Title: LOC100803327 – Ribosom_S30AE_C domain-containing protein in Glycine max

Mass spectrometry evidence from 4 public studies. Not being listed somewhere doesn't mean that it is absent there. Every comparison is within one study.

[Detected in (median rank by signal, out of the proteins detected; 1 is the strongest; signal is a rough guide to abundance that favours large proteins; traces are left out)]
leaf	no. 800 of 4000 (2 studies, 440 to 1200)
leaf (Glycine max with Tetranychus urticae)	no. 550 of 840 (1 study)
alternative protein food	no. 1300 of 4300 (1 study)
root	no. 3000 of 5500 (1 study)

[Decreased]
leaves of soybean plants (Glycine max); Tetranychus urticae infestation (21 days) vs not infested: quantified only in control 21 days (n=3)